## secB, Protein-export protein SecB in Escherichia coli [P0AG86]

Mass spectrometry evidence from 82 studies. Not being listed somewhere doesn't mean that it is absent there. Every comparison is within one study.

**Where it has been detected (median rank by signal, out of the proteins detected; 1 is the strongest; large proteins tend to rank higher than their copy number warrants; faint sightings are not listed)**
cultured cells (Escherichia coli with Escherichia phage hildybeyeler) [rank 250 of 2400 (1 study)]
cultured cells (Escherichia coli with Eggerthella lenta) [rank 190 of 1300 (1 study)]
cultured cells (Escherichia coli with Escherichia virus T7) [rank 310 of 2700 (1 study)]
cultured cells [rank 260 of 1600 (68 studies, middle half 160 to 430)]
cultured cells (Escherichia coli with Piromyces finnis) [rank 310 of 1600 (1 study)]
adhered cells [rank 260 of 1000 (1 study)]
biofilm [rank 520 of 2100 (2 studies, 410 to 620)]
SNU-C5 cells (Homo sapiens with Escherichia coli) [rank 5700 of 9100 (1 study)]

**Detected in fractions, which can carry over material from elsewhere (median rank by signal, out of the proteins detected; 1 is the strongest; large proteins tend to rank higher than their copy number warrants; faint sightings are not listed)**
cultured cells, soluble high molecular weight fraction [rank 92 of 1800 (1 study)]
cultured cells, soluble fraction [rank 200 of 2100 (1 study)]
cultured cells, Tris/SDS-soluble fraction [rank 110 of 650 (1 study)]
cultured cells, Tris-soluble fraction [rank 130 of 830 (1 study)]
cultured cells, insoluble fraction [rank 200 of 1900 (3 studies, 110 to 290)]
cultured cells, 20S particles [rank 170 of 1100 (1 study)]
cultured cells, ribosomes [rank 130 of 460 (2 studies, 65 to 190)]
cultured cells, extracellular vesicles [rank 170 of 750 (1 study)]
cultured cells, 30S ribosomal particles [rank 220 of 1000 (1 study)]
culture medium (Escherichia phage lambda with Escherichia coli) [rank 370 of 1500 (1 study)]

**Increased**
editing-deficient IleRS vs wild-type IleRS, both with clpB deletion and valine added [Escherichia coli K-12 cells]: 1.8× (n=4)
valine added vs no addition, editing-deficient IleRS with clpB deletion [Escherichia coli K-12 cells]: 2.2× (n=4)
norvaline added vs no addition, editing-deficient IleRS with clpB deletion [Escherichia coli K-12 cells]: 1.9× (n=4)
valine added vs no addition, editing-deficient IleRS [Escherichia coli K-12 cells]: 2× (n=4)
norvaline added vs no addition, editing-deficient IleRS [Escherichia coli K-12 cells]: 1.6× (n=4)
90 min outgrowth vs stationary phase (0 min) [Escherichia coli K-12 cells growing in LB]: 2.5× (n=2)
evolved K4Me1 vs K4e parental strain [engineered formatotrophic Escherichia coli K4 strains]: 1.9× (n=3)
evolved K4Me2 vs K4e parental strain [engineered formatotrophic Escherichia coli K4 strains]: 1.8× (n=3)
EPEC-0 infection (2 h) vs uninfected [human SNU-C5 colorectal cancer cells]: 8.2× (n=2)
EPEC-1 infection (2 h) vs uninfected [human SNU-C5 colorectal cancer cells]: 40× (n=2)
EPEC-2 infection (2 h) vs uninfected [human SNU-C5 colorectal cancer cells]: 31× (n=2)
EPEC-1 TirAA infection (2 h) vs uninfected [human SNU-C5 colorectal cancer cells]: 47× (n=2)

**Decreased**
early stationary phase vs exponential phase [Escherichia coli K-12 DH5α cells grown in M9LB medium]: 1.3× (n=3)
early stationary phase vs exponential phase [OOPS interphase (protein-RNA adducts) from UV-cross-linked Escherichia coli K-12 DH5α cells grown in M9LB medium]: 1.7× (n=3)
5x rnpA49 amplification vs rnpA49 parent, both at 40 C [Escherichia coli K-12 MG1655 cultures]: 1.5× (n=2)

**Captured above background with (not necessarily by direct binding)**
RpoB-SPA pull-down vs untagged K12 mock pull-down [anti-FLAG pull-downs from Escherichia coli K12 lysate with TEV elution]: 16× (n=3, technical repeats)
Resc4 pull-down vs column without bait [soluble lysate of Escherichia coli on Ni-NTA columns]: 19× (n=2)